== Very-long-chain (3R)-3-hydroxyacyl-CoA dehydratase 3 (Hacd3), Mus musculus [Q8K2C9] (entries 1 to 200 of 400) ==

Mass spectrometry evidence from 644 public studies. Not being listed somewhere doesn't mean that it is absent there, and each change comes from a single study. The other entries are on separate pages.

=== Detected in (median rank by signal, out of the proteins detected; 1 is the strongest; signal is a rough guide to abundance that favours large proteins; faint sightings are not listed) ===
- inhibitory forebrain neurons | rank 340 of 3800 (1 study)
- forebrain excitatory neurons | rank 410 of 4700 (1 study)
- primary neurons | rank 600 of 9200 (1 study)
- mixed forebrain culture | rank 380 of 3300 (1 study)
- dorsal root ganglion | rank 630 of 7900 (3 studies, 450 to 1000)
- rod photoreceptors | rank 240 of 1100 (1 study)
- forebrain | rank 710 of 7600 (1 study)
- brainstem | rank 570 of 5000 (2 studies, 570 to 580)
- neural retina | rank 650 of 6200 (2 studies, 420 to 880)
- cerebral microvessels | rank 440 of 2300 (1 study)
- intestinal crypt (Paneth cell-enriched) | rank 310 of 1000 (1 study)
- retina | rank 550 of 3100 (15 studies, middle half 340 to 840)
- hepatoma cells | rank 920 of 8600 (1 study)
- brain endothelial cells | rank 660 of 4300 (5 studies, 430 to 1100)
- spinal cord stem cell cultures | rank 730 of 4900 (1 study)
- cultured hippocampal neurons | rank 700 of 4400 (1 study)
- corpus callosum | rank 770 of 5100 (2 studies, 560 to 970)
- hypothalamus | rank 760 of 5000 (8 studies, middle half 660 to 910)
- hippocampal neurons | rank 960 of 7300 (2 studies, 800 to 1100)
- cortico-hippocampal neurons | rank 710 of 3800 (1 study)
- ovary | rank 980 of 6900 (2 studies, 680 to 1300)
- cortical neurons | rank 840 of 4900 (9 studies, middle half 720 to 1700)
- circle of Willis | rank 790 of 4000 (1 study)
- Hepa 1-6 cells | rank 1100 of 7800 (1 study)
- sperm | rank 860 of 4200 (3 studies, 820 to 1200)
- kidney tubules | rank 1100 of 6100 (2 studies, 1100 to 1200)
- liver-recruited macrophages | rank 980 of 4600 (1 study)
- pancreatic islets | rank 1100 of 5700 (6 studies, 520 to 2300)
- cortical GFP-negative cells | rank 920 of 3900 (2 studies, 280 to 1600)
- Neuro-2a cells | rank 1200 of 6900 (3 studies, 870 to 2600)
- intestinal epithelial cells | rank 1300 of 7300 (1 study)
- lymph node fibroblastic reticular cells | rank 800 of 2800 (1 study)
- astrocytes | rank 1300 of 6800 (2 studies, 930 to 1600)
- small intestine | rank 1200 of 6000 (2 studies, 1100 to 1300)
- T cells | rank 1200 of 6100 (3 studies, 700 to 2600)
- liver | rank 1100 of 4800 (85 studies, middle half 840 to 1500)
- medial prefrontal cortex | rank 770 of 2400 (1 study)
- cone photoreceptors | rank 530 of 1100 (1 study)
- thoracic aorta | rank 1400 of 7900 (1 study)
- hippocampal CA pyramidal cell layer | rank 1000 of 3800 (1 study)
- alveolar type 2 cells | rank 1000 of 3700 (1 study)
- thalamus | rank 1600 of 8800 (1 study)
- cortical cultures | rank 1100 of 4200 (1 study)
- brain | rank 1200 of 5100 (43 studies, middle half 980 to 1700)
- gastric epithelial cells | rank 1200 of 4400 (1 study)
- podocytes | rank 1300 of 5500 (2 studies, 1200 to 1400)
- Paneth cells (Mus musculus with Salmonella enterica) | rank 1200 of 4600 (1 study)
- cerebellum | rank 1100 of 3600 (11 studies, middle half 970 to 1300)
- intestinal organoids | rank 1300 of 5300 (2 studies, 1200 to 1400)
- back skin dermis | rank 770 of 1900 (1 study)
- testis | rank 1300 of 5500 (8 studies, middle half 1100 to 1400)
- Paneth cells | rank 1200 of 4600 (1 study)
- pancreas | rank 1600 of 7400 (2 studies, 1500 to 1600)
- reprogrammed hepatocytes | rank 1100 of 3800 (1 study)
- prefrontal cortex | rank 1400 of 5600 (4 studies, 1200 to 2800)
- colon epithelium (Mus musculus with Citrobacter rodentium) | rank 1500 of 6300 (1 study)
- cortical cultures (Mus musculus with Human alphaherpesvirus 1) | rank 1200 of 4100 (1 study)
- intestinal villus | rank 590 of 1000 (1 study)
- hippocampal slice culture | rank 780 of 1800 (1 study)
- CD4+ T cells | rank 1500 of 6600 (8 studies, middle half 1400 to 2000)
- superior mesenteric artery | rank 920 of 2400 (1 study)
- midbrain | rank 1300 of 5100 (1 study)
- marginal zone B cells | rank 1300 of 4900 (1 study)
- splenic marginal zone B cells | rank 1300 of 4900 (1 study)
- sciatic nerve | rank 1500 of 6400 (5 studies, 1300 to 2500)
- cortex | rank 1200 of 4200 (3 studies, 710 to 1200)
- epididymal white adipose tissue | rank 1500 of 6200 (3 studies, 1200 to 2000)
- nucleus accumbens | rank 1400 of 5400 (1 study)
- spinal cord neural stem cells | rank 1400 of 5400 (1 study)
- MIN6 cells | rank 1700 of 8300 (1 study)
- granulosa cells | rank 1100 of 3200 (1 study)
- hippocampus | rank 1300 of 4300 (42 studies, middle half 900 to 1700)
- ventral tegmental area | rank 1100 of 3200 (1 study)
- splenic red pulp macrophages | rank 1600 of 6400 (1 study)
- thymus | rank 1800 of 7800 (3 studies, 1500 to 1800)
- cerebral cortex | rank 1300 of 4400 (14 studies, middle half 1200 to 1600)
- round spermatids | rank 1600 of 6100 (2 studies, 1100 to 2100)
- colon (Mus musculus with Citrobacter rodentium) | rank 1400 of 4700 (1 study)
- pancreatic cancer cells | rank 1700 of 7100 (1 study)
- cultured microglia | rank 1700 of 7000 (1 study)
- dentate gyrus | rank 1400 of 4700 (1 study)
- dentate gyrus granule cell layer | rank 1200 of 3700 (1 study)
- lung | rank 1500 of 5700 (19 studies, middle half 1200 to 1900)
- striatum | rank 1600 of 5700 (7 studies, 820 to 2200)
- intestinal smooth muscle | rank 650 of 960 (1 study)
- MII oocytes | rank 1500 of 5200 (3 studies, 980 to 1900)
- Pfa1 cells | rank 1400 of 4100 (1 study)
- hematopoietic progenitor cells | rank 1800 of 6600 (1 study)
- spinal cord | rank 1200 of 3300 (5 studies, 480 to 1500)
- colon epithelial cells | rank 1500 of 4700 (5 studies, 990 to 4100)
- BV-2 cells | rank 1700 of 6100 (4 studies, 1400 to 1900)
- cecum | rank 1400 of 4200 (1 study)
- microglia | rank 1700 of 6000 (9 studies, middle half 1200 to 2800)
- oocytes | rank 1300 of 3600 (5 studies, 560 to 2800)
- visceral adipose tissue | rank 2100 of 8700 (1 study)
- ear dermis | rank 1000 of 2000 (1 study)
- blood myeloid cells | rank 1800 of 6000 (1 study)
- pulmonary artery smooth muscle cells | rank 1100 of 2200 (1 study)
- suprachiasmatic nucleus | rank 880 of 1500 (1 study)
- fibroblasts | rank 1800 of 6400 (2 studies, 1000 to 2600)
- stomach | rank 2000 of 7700 (3 studies, 1800 to 2900)
- subcutaneous adipose tissue | rank 2100 of 8700 (1 study)
- oocytes and preimplantation embryos | rank 1200 of 2600 (1 study)
- kidney glomerulus | rank 2200 of 8800 (1 study)
- paw skin | rank 1900 of 6900 (2 studies, 1600 to 2200)
- primary hepatocytes | rank 1600 of 4900 (2 studies, 790 to 2500)
- natural killer cells | rank 1600 of 4600 (2 studies, 1100 to 2100)
- Y1 cells | rank 1400 of 3400 (1 study)
- hepatocytes | rank 1700 of 5300 (4 studies, 880 to 2400)
- frontal cortex | rank 1800 of 5400 (2 studies, 1300 to 2200)
- skin | rank 1800 of 5400 (2 studies, 1400 to 2100)
- late 1-cell embryo | rank 1800 of 5200 (2 studies, 1500 to 2100)
- late 2-cell embryo | rank 1800 of 5200 (2 studies, 1500 to 2100)
- jejunum | rank 1800 of 5400 (3 studies, 1400 to 2700)
- colon | rank 1900 of 5700 (6 studies, 1500 to 2400)
- embryonic cerebral cortex | rank 1900 of 6200 (2 studies, 1300 to 2600)
- naive CD4+ T cells | rank 1500 of 3800 (3 studies, 1200 to 2000)
- distal colon | rank 1900 of 6000 (1 study)
- fetal liver HSPCs | rank 1500 of 3800 (1 study)
- spinal cord macrophages | rank 2300 of 8400 (1 study)
- glomerulus | rank 1600 of 4100 (2 studies, 1300 to 2000)
- spleen B cells | rank 2000 of 5900 (2 studies, 1700 to 2200)
- IMG microglial cells | rank 2200 of 7700 (2 studies, 1900 to 2600)
- motor cortex | rank 1200 of 2100 (1 study)
- Hoxb8-FL cells | rank 1300 of 2600 (1 study)
- T-cell blasts | rank 1600 of 4100 (1 study)
- 4-cell embryo | rank 1500 of 3600 (2 studies, 1300 to 1800)
- ileum | rank 1600 of 3800 (2 studies, 1100 to 2100)
- lineage-negative bone marrow cells | rank 1600 of 4000 (1 study)
- aortic root | rank 1300 of 2400 (1 study)
- activated CD4+ T cells | rank 1800 of 4600 (2 studies)
- pericytes | rank 1900 of 5000 (1 study)
- LM3 cells | rank 2000 of 5800 (1 study)
- small intestine epithelium | rank 1700 of 4200 (2 studies, 1700 to 1800)
- bone marrow-derived macrophages (Mus musculus with Mycobacterium avium) | rank 1200 of 2100 (1 study)
- glomeruli | rank 2600 of 9700 (1 study)
- B16-F10 cells | rank 2300 of 7400 (1 study)
- naive CD8+ T cells | rank 1900 of 4700 (2 studies, 1700 to 2000)
- neural stem cells | rank 1700 of 4000 (3 studies, 1400 to 2000)
- neuroblastoma tumor | rank 2500 of 8200 (2 studies, 1500 to 3500)
- kidney cortex | rank 1100 of 1700 (1 study)
- mesangial cells | rank 1600 of 3500 (1 study)
- adipose tissue | rank 2200 of 6500 (1 study)
- bone marrow-derived dendritic cells (Mus musculus with Murine coronavirus) | rank 1400 of 2600 (1 study)
- peritoneal macrophages | rank 2300 of 6800 (1 study)
- spleen | rank 2300 of 7000 (10 studies, middle half 1900 to 2700)
- tenocytes | rank 2200 of 6200 (1 study)
- kidney | rank 2000 of 5200 (24 studies, middle half 1700 to 2500)
- B16 cells | rank 2100 of 5600 (1 study)
- 2-cell embryo | rank 1300 of 2200 (1 study)
- activated B cells | rank 2500 of 7800 (2 studies, 2400 to 2600)
- quadriceps muscle | rank 1900 of 4700 (2 studies, 1200 to 2700)
- embryo head | rank 2400 of 7400 (1 study)
- activated T cells | rank 1400 of 2300 (1 study)
- brown adipose tissue | rank 2100 of 5300 (7 studies, 1400 to 3200)
- CD8+ T cells | rank 2300 of 6700 (12 studies, middle half 1400 to 3200)
- intestine | rank 2500 of 7600 (3 studies, 1600 to 4500)
- calvarial osteoblasts | rank 2000 of 4800 (1 study)
- Th2 cells | rank 2400 of 7200 (2 studies, 2300 to 2500)
- 8-cell embryo | rank 1800 of 3900 (2 studies, 1600 to 1900)
- proximal colon | rank 2200 of 5900 (1 study)
- GT1-7 cells | rank 1800 of 3700 (1 study)
- MH22a cells | rank 2300 of 6300 (1 study)
- cancer-associated fibroblasts | rank 2200 of 5500 (1 study)
- gonadal white adipocytes | rank 2500 of 7600 (1 study)
- blood basophils | rank 1800 of 3700 (1 study)
- muscle stem cells | rank 2200 of 5900 (2 studies, 1400 to 3100)
- preosteoclasts | rank 2200 of 5600 (1 study)
- B cells | rank 2300 of 6000 (3 studies, 1800 to 4300)
- diaphragm | rank 2300 of 6100 (1 study)
- bEnd.3 cells | rank 2200 of 5300 (2 studies, 1900 to 2500)
- olfactory bulb | rank 2100 of 4800 (2 studies, 1800 to 2300)
- embryonic fibroblasts | rank 2300 of 5900 (22 studies, middle half 1900 to 3000)
- immortalized bone marrow-derived macrophages | rank 2300 of 5700 (2 studies, 2200 to 2400)
- somites | rank 2600 of 7500 (1 study)
- NCU10K cells | rank 1800 of 3600 (1 study)
- anterior presomitic mesoderm | rank 2600 of 7500 (1 study)
- bone marrow-derived macrophages | rank 2300 of 5600 (10 studies, middle half 2000 to 2800)
- cortical thymic epithelial cells | rank 1700 of 2900 (1 study)
- RAW264.7 cells | rank 2200 of 5300 (3 studies, 2000 to 3400)
- liver sinusoidal endothelial cells | rank 2500 of 6500 (1 study)
- primary myoblasts | rank 2200 of 5000 (2 studies, 2100 to 2300)
- preMegE bone marrow progenitors | rank 2000 of 4200 (1 study)
- preCFU-E bone marrow progenitors | rank 2100 of 4400 (1 study)
- pancreatic epithelial cells | rank 2300 of 5400 (1 study)
- bone marrow-derived dendritic cells | rank 1700 of 2900 (2 studies, 1300 to 2100)
- Th17 cells | rank 2200 of 4600 (2 studies, 1200 to 3200)
- cardiac outflow tract | rank 2500 of 6200 (1 study)
- mini-oocytes | rank 2500 of 6000 (1 study)
- AML12 cells | rank 2100 of 4100 (3 studies, 1700 to 2300)
- cytotoxic T cells | rank 2600 of 6600 (5 studies, 2200 to 2800)
- posterior presomitic mesoderm | rank 2800 of 7400 (1 study)
- large intestine | rank 2800 of 7300 (1 study)
- C2C12 cells | rank 2800 of 7200 (1 study)
- skin fibroblasts | rank 2400 of 5400 (1 study)
- peritoneal mast cells | rank 2300 of 4700 (1 study)
- Hoxb8-derived neutrophils | rank 2100 of 3900 (1 study)
- 1-cell embryo | rank 1600 of 2500 (1 study)
- full-grown oocytes | rank 2000 of 3800 (2 studies, 2000 to 2100)
- cardiomyocytes | rank 2500 of 5800 (2 studies, 1900 to 3200)